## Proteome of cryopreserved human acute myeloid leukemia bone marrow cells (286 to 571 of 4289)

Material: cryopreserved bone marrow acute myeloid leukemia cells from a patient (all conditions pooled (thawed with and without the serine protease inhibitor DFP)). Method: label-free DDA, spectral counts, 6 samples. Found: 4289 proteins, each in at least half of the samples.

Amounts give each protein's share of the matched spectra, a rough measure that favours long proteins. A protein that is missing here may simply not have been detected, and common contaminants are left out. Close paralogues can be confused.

rank,symbol,protein_id,amount (%),found_in
286,RCC1,P18754,0.071,6/6
287,CCT6A,P40227,0.071,6/6
288,EEF1G,P26641,0.07,6/6
289,COMT,P21964,0.07,6/6
290,CYC1,P08574,0.07,6/6
291,IFI16,Q16666,0.07,4/6
292,HMGB2,P26583,0.07,6/6
293,PSIP1,O75475,0.07,6/6
294,FUS,P35637,0.07,6/6
295,HADH,Q16836,0.069,6/6
296,PPA2,Q9H2U2,0.069,6/6
297,ECHS1,P30084,0.069,6/6
298,GCN1,Q92616,0.069,6/6
299,RUVBL2,Q9Y230,0.069,6/6
300,SLTM,Q9NWH9,0.069,6/6
301,RPLP0,P05388,0.069,6/6
302,NUP93,Q8N1F7,0.069,6/6
303,RPL6,Q02878,0.069,6/6
304,GMPS,P49915,0.068,6/6
305,ACADM,P11310,0.068,6/6
306,IARS2,Q9NSE4,0.068,6/6
307,VPS35,Q96QK1,0.068,6/6
308,ME2,P23368,0.068,6/6
309,PSMD2,Q13200,0.068,6/6
310,PDHB,P11177,0.067,6/6
311,ERP29,P30040,0.067,6/6
312,DDOST,P39656,0.067,6/6
313,DARS1,P14868,0.067,6/6
314,SON,P18583,0.067,6/6
315,EEF1D,P29692,0.067,6/6
316,YWHAB,P31946,0.067,6/6
317,MNDA,P41218,0.066,4/6
318,SRRM2,Q9UQ35,0.066,6/6
319,BCLAF1,Q9NYF8,0.066,6/6
320,SMC3,Q9UQE7,0.066,6/6
321,EIF5A,P63241,0.066,6/6
322,GART,P22102,0.066,6/6
323,COPB2,P35606,0.066,6/6
324,SUN2,Q9UH99,0.065,6/6
325,PTMA,P06454,0.065,6/6
326,U2SURP,O15042,0.065,6/6
327,ELAVL1,Q15717,0.065,6/6
328,GPD2,P43304,0.065,6/6
329,HNRNPH3,P31942,0.065,6/6
330,PRDX4,Q13162,0.065,6/6
331,TALDO1,P37837,0.065,6/6
332,TOMM70,O94826,0.065,6/6
333,CCAR1,Q8IX12,0.064,6/6
334,ATL3,Q6DD88,0.064,6/6
335,ACTN1,P12814,0.064,6/6
336,PITRM1,Q5JRX3,0.064,6/6
337,FKBP4,Q02790,0.064,6/6
338,PNN,Q9H307,0.064,6/6
339,LETM1,O95202,0.064,6/6
340,POLR2A,P24928,0.064,6/6
341,SSRP1,Q08945,0.063,6/6
342,VDAC3,Q9Y277,0.063,6/6
343,NAT10,Q9H0A0,0.063,6/6
344,MOGS,Q13724,0.063,6/6
345,FUBP1,Q96AE4,0.063,6/6
346,ACTR3,P61158,0.063,6/6
347,CDC5L,Q99459,0.063,6/6
348,TXNDC5,Q8NBS9,0.063,6/6
349,PRPF6,O94906,0.063,6/6
350,SRRT,Q9BXP5,0.063,6/6
351,SRSF7,Q16629,0.062,6/6
352,CYB5R3,P00387,0.062,6/6
353,CAPZA1,P52907,0.062,6/6
354,FLNC,Q14315,0.062,4/6
355,SQOR,Q9Y6N5,0.062,4/6
356,CSE1L,P55060,0.062,6/6
357,LAP3,P28838,0.062,6/6
358,TOR1AIP1,Q5JTV8,0.062,6/6
359,GATD3,P0DPI2,0.062,6/6
360,AP2B1,P63010,0.061,6/6
361,SF3A3,Q12874,0.061,6/6
362,CAND1,Q86VP6,0.061,6/6
363,G3BP1,Q13283,0.061,6/6
364,ATP2A3,Q93084,0.061,6/6
365,WARS1,P23381,0.061,6/6
366,PPP1CB,P62140,0.061,6/6
367,COPB1,P53618,0.06,6/6
368,FERMT3,Q86UX7,0.06,6/6
369,RUVBL1,Q9Y265,0.06,6/6
370,RPSA,P08865,0.06,6/6
371,H2AZ1/H2AZ2,P0C0S5,0.06,6/6
372,HSPH1,Q92598,0.06,6/6
373,MTHFD1,P11586,0.06,6/6
374,NSF,P46459,0.06,6/6
375,DKC1,O60832,0.06,6/6
376,ATP5PB,P24539,0.06,6/6
377,EIF4G1,Q04637,0.06,6/6
378,NOMO2,Q5JPE7,0.06,6/6
379,SSB,P05455,0.06,6/6
380,LTA4H,P09960,0.059,6/6
381,PRDX6,P30041,0.059,6/6
382,S100A8,P05109,0.059,4/6
383,SET,Q01105,0.059,6/6
384,RAB7A,P51149,0.058,6/6
385,ARHGDIB,P52566,0.058,6/6
386,ERP44,Q9BS26,0.058,6/6
387,NUP98,P52948,0.057,6/6
388,RPL7A,P62424,0.057,6/6
389,LMAN2,Q12907,0.057,6/6
390,ETFB,P38117,0.057,6/6
391,ALYREF,Q86V81,0.057,6/6
392,RPS10-NUDT3,A0A1W2PQS6,0.057,6/6
393,PUF60,Q9UHX1,0.057,6/6
394,RNH1,P13489,0.056,6/6
395,ATP5PO,P48047,0.056,6/6
396,LARS1,Q9P2J5,0.056,6/6
397,RTCB,Q9Y3I0,0.056,6/6
398,DDX46,Q7L014,0.056,6/6
399,SRSF3,P84103,0.056,6/6
400,ARPC2,O15144,0.056,6/6
401,RBM39,Q14498,0.056,6/6
402,PNP,P00491,0.056,6/6
403,PHF6,Q8IWS0,0.055,6/6
404,TPP1,O14773,0.055,6/6
405,LGALS1,P09382,0.055,6/6
406,CALU,O43852,0.055,6/6
407,ZYX,Q15942,0.055,6/6
408,ALDH6A1,Q02252,0.055,5/6
409,SMARCA2,P51531,0.055,6/6
410,RARS1,P54136,0.055,6/6
411,DDX23,Q9BUQ8,0.055,6/6
412,U2AF1,Q01081,0.054,6/6
413,PRDX1,Q06830,0.054,6/6
414,LUC7L2,Q9Y383,0.054,6/6
415,KARS1,Q15046,0.054,6/6
416,CD74,P04233,0.054,4/6
417,RPS8,P62241,0.054,6/6
418,IPO5,O00410,0.054,6/6
419,APEX1,P27695,0.054,6/6
420,NUP214,P35658,0.054,6/6
421,RPS12,P25398,0.054,6/6
422,PSMD1,Q99460,0.054,6/6
423,PFKL,P17858,0.054,6/6
424,CCAR2,Q8N163,0.054,6/6
425,EIF3B,P55884,0.054,6/6
426,PLIN3,O60664,0.054,6/6
427,NUP133,Q8WUM0,0.054,6/6
428,IDH1,O75874,0.054,6/6
429,PML,P29590,0.053,6/6
430,SDHB,P21912,0.053,6/6
431,SF1,Q15637,0.053,6/6
432,TBL3,Q12788,0.053,6/6
433,SLC25A3,Q00325,0.053,6/6
434,COX5A,P20674,0.053,6/6
435,TMEM43,Q9BTV4,0.053,6/6
436,LASP1,Q14847,0.053,6/6
437,ATP6V1A,P38606,0.053,6/6
438,SCCPDH,Q8NBX0,0.053,6/6
439,PRTN3,P24158,0.053,4/6
440,HDAC1,Q13547,0.053,6/6
441,POR,P16435,0.052,6/6
442,ATP1A1,P05023,0.052,6/6
443,VAPA,Q9P0L0,0.052,6/6
444,AGPS,O00116,0.052,6/6
445,SACM1L,Q9NTJ5,0.052,6/6
446,SRSF9,Q13242,0.052,6/6
447,NME1,P15531,0.052,6/6
448,MTA2,O94776,0.052,6/6
449,ITGAM,P11215,0.052,4/6
450,ARHGEF2,Q92974,0.052,6/6
451,STING1,Q86WV6,0.052,6/6
452,ATP6V1B2,P21281,0.052,6/6
453,ARHGDIA,P52565,0.052,6/6
454,AARS1,P49588,0.052,6/6
455,RPA1,P27694,0.051,6/6
456,SERPINA1,P01009,0.051,5/6
457,YARS1,P54577,0.051,6/6
458,NIPSNAP3A,Q9UFN0,0.051,6/6
459,PFAS,O15067,0.051,6/6
460,CNDP2,Q96KP4,0.051,6/6
461,LMAN1,P49257,0.051,6/6
462,CPT2,P23786,0.051,6/6
463,SNRPB,P14678,0.051,6/6
464,VAT1,Q99536,0.051,6/6
465,GPX1,P07203,0.05,4/6
466,NUDC,Q9Y266,0.05,6/6
467,ARF1,P84077,0.05,6/6
468,DDX18,Q9NVP1,0.05,6/6
469,COPG1,Q9Y678,0.05,6/6
470,TOMM40,O96008,0.05,6/6
471,PAICS,P22234,0.05,6/6
472,BLVRB,P30043,0.05,6/6
473,PRDX5,P30044,0.05,6/6
474,PCBP2,Q15366,0.05,6/6
475,PSME1,Q06323,0.05,6/6
476,DLST,P36957,0.05,6/6
477,DEK,P35659,0.05,6/6
478,PLRG1,O43660,0.049,6/6
479,KHDRBS1,Q07666,0.049,6/6
480,APMAP,Q9HDC9,0.049,6/6
481,PTPN6,P29350,0.049,4/6
482,CBX3,Q13185,0.049,6/6
483,SEPTIN7,Q16181,0.049,6/6
484,IVD,P26440,0.049,4/6
485,PYGL,P06737,0.049,6/6
486,GNB1,P62873,0.049,6/6
487,RPL9,P32969,0.049,6/6
488,UBR4,Q5T4S7,0.049,6/6
489,FSCN1,Q16658,0.049,6/6
490,RNPEP,Q9H4A4,0.049,6/6
491,CAPN1,P07384,0.049,6/6
492,FKBP5,Q13451,0.049,6/6
493,HDGF,P51858,0.049,6/6
494,THOC2,Q8NI27,0.049,6/6
495,RPLP2,P05387,0.049,6/6
496,RANBP1,P43487,0.049,6/6
497,STOML2,Q9UJZ1,0.049,6/6
498,GSTO1,P78417,0.048,6/6
499,RRBP1,Q9P2E9,0.048,6/6
500,OPA1,O60313,0.048,6/6
501,BAZ1B,Q9UIG0,0.048,6/6
502,RBBP7,Q16576,0.048,6/6
503,SNRNP40,Q96DI7,0.048,6/6
504,EIF3C,Q99613,0.048,6/6
505,PRPF40A,O75400,0.048,6/6
506,MYBBP1A,Q9BQG0,0.048,6/6
507,YLPM1,P49750,0.048,6/6
508,PSME2,Q9UL46,0.048,6/6
509,TOP2A,P11388,0.048,6/6
510,SEC31A,O94979,0.048,6/6
511,USP5,P45974,0.047,6/6
512,RPS2,P15880,0.047,6/6
513,PNPT1,Q8TCS8,0.047,6/6
514,DIAPH1,O60610,0.047,6/6
515,SSBP1,Q04837,0.047,6/6
516,NSUN2,Q08J23,0.047,6/6
517,PDS5B,Q9NTI5,0.047,6/6
518,AHCY,P23526,0.047,6/6
519,EIF2S1,P05198,0.047,6/6
520,HK1,P19367,0.047,6/6
521,TCERG1,O14776,0.046,6/6
522,CAD,P27708,0.046,6/6
523,CHCHD3,Q9NX63,0.046,6/6
524,SAFB2,Q14151,0.046,6/6
525,DLAT,P10515,0.046,6/6
526,UBTF,P17480,0.046,6/6
527,RAD50,Q92878,0.046,6/6
528,XRN2,Q9H0D6,0.046,6/6
529,SLC25A24,Q6NUK1,0.046,6/6
530,RPL7,P18124,0.046,6/6
531,ANXA4,P09525,0.046,6/6
532,PSMA5,P28066,0.046,6/6
533,ALDH18A1,P54886,0.045,6/6
534,GLYR1,Q49A26,0.045,6/6
535,TNPO1,Q92973,0.045,6/6
536,HP1BP3,Q5SSJ5,0.045,6/6
537,KRT8,P05787,0.045,4/6
538,NDUFV1,P49821,0.045,6/6
539,AP2A1,O95782,0.045,6/6
540,DNM2,P50570,0.045,6/6
541,KDM1A,O60341,0.045,6/6
542,MYO18A,Q92614,0.045,6/6
543,PCNA,P12004,0.045,6/6
544,PSMA1,P25786,0.045,6/6
545,ARL8B,Q9NVJ2,0.045,6/6
546,HEATR1,Q9H583,0.045,6/6
547,HUWE1,Q7Z6Z7,0.045,6/6
548,RAE1,P78406,0.045,6/6
549,ABCE1,P61221,0.044,6/6
550,TFRC,P02786,0.044,6/6
551,APOBR,Q0VD83,0.044,6/6
552,SEC22B,O75396,0.044,6/6
553,CALM1/CALM2/CALM3,P0DP23,0.044,6/6
554,FLOT1,O75955,0.044,6/6
555,SMU1,Q2TAY7,0.044,6/6
556,NUP153,P49790,0.044,6/6
557,DOCK2,Q92608,0.044,4/6
558,TMED10,P49755,0.044,6/6
559,PSMB1,P20618,0.044,6/6
560,YWHAQ,P27348,0.044,6/6
561,ACTL6A,O96019,0.044,6/6
562,ARPC1B,O15143,0.044,6/6
563,ACSS1,Q9NUB1,0.044,4/6
564,TMED9,Q9BVK6,0.044,6/6
565,SRSF6,Q13247,0.044,6/6
566,MCCC2,Q9HCC0,0.044,6/6
567,ABHD10,Q9NUJ1,0.043,6/6
568,ARCN1,P48444,0.043,6/6
569,MYL12B/MYL12A,O14950,0.043,6/6
570,GOT2,P00505,0.043,6/6
571,RBM8A,Q9Y5S9,0.043,6/6